## Trafficking protein particle complex subunit (TRAPPC3) in Equus caballus

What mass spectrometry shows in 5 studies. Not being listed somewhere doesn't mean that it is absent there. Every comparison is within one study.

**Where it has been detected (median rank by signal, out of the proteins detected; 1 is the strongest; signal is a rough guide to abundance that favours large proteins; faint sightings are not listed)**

superficial digital flexor tendon | rank 1200 of 4600 (1 study)
deep digital flexor tendon | rank 1300 of 3900 (1 study)
common digital extensor tendon | rank 1400 of 3800 (1 study)
articular cartilage | rank 1400 of 3000 (1 study)
left atrium | rank 1500 of 2500 (1 study)
myofibroblasts | rank 1800 of 3200 (1 study)
right atrium | rank 3300 of 4800 (1 study)